## RARS2, Arginyl-tRNA synthetase in Gallus gallus

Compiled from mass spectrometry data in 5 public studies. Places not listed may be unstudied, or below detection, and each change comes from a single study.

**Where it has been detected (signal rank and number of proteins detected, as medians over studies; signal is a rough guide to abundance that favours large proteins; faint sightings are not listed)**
chondrogenic micromass culture; #1400 of 5900 (1 study)
DT40 cells; #2300 of 5100 (2 studies, 1800 to 2900)
midbrain; #2800 of 5800 (1 study)

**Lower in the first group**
day 15 vs day 1 of chondrogenic culture — chondrogenic micromass cultures from chicken embryonic limb bud chondroprogenitor cells — 2.2x (n=3)
day 6 vs day 1 of chondrogenic culture — chondrogenic micromass cultures from chicken embryonic limb bud chondroprogenitor cells — 1.7x (n=3)

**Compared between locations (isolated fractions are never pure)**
migrasomes (trypsin) vs cell body — Gallus gallus embryo cells — 2.6x higher (n=2)